LOC100911713 (Protein C10-like), Rattus norvegicus

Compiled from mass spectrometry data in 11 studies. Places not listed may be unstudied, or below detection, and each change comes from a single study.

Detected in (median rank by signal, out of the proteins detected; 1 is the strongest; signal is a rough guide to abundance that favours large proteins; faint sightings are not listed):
  cortical neurons: rank 2000 of 4700 (1 study)
  heart left ventricle: rank 1700 of 3100 (2 studies, 1100 to 2300)
  medial prefrontal cortex: rank 2200 of 4500 (1 study)
  brain: rank 2600 of 5700 (2 studies, 1300 to 3900)
  RCS cells: rank 2200 of 3400 (1 study)
  astrocytes: rank 2400 of 3700 (1 study)
  hippocampus: rank 3500 of 5600 (3 studies, 1100 to 3900)